Title: Chlorocebus sabaeus Microtubule-associated protein (MAPT)

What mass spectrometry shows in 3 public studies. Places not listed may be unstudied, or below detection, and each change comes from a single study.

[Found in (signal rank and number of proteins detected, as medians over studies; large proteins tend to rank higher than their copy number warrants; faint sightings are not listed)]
  Vero E6 cells (Chlorocebus sabaeus with Severe acute respiratory syndrome coronavirus 2)  #2400 of 5300 (2 studies, 2200 to 2500)
  Vero E6 cells  #2700 of 6100 (1 study)
  COS-7 cells  #5200 of 7900 (1 study)